## Compounds identified by library matching in a Synechococcus extract (positive-mode LC-MS/MS)

An extract of the cyanobacterium Synechococcus, often loosely called an alga, was analysed by untargeted liquid chromatography–tandem mass spectrometry in positive ion mode. It was one of five sample types in an interlaboratory ring trial of methods for dissolved organic matter. Compounds were named by matching their fragmentation spectra against public spectral libraries.

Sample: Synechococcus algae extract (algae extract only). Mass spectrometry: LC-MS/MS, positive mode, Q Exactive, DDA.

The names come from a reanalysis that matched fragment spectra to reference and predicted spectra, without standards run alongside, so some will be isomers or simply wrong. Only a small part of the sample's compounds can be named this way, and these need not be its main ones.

  5'-Deoxy-5'-(methylsulfinyl)adenosine
  Dihydroactinidiolide
  Glu-Tyr
  Loliolide
  N-Acetylmuramic acid

Loliolide and dihydroactinidiolide are breakdown products of carotenoids, which fits a photosynthetic organism rich in these pigments. N-acetylmuramic acid is a building block of the peptidoglycan cell wall that cyanobacteria share with other bacteria. Library matching recovers only a small share of the compounds present, so these names are a partial sample of the extract.